# Burkholderia cenocepacia BCAM1407 (DJ-1/PfpI family protein) [B4EII3]

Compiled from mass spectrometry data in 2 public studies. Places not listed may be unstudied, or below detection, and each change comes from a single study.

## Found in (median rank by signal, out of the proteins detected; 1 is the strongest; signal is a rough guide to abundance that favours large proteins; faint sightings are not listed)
- cultured cells — rank 600 of 2200 (2 studies, 290 to 910)

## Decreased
- pglL deletion vs wild type, in Burkholderia cenocepacia K56-2 whole cells grown in LB: 2.6× (n=5)
- OGC deletion vs wild type, in Burkholderia cenocepacia K56-2 whole cells grown in LB: 4.3× (n=5)
- pglL and OGC double deletion vs wild type, in Burkholderia cenocepacia K56-2 whole cells grown in LB: 2.4× (n=5)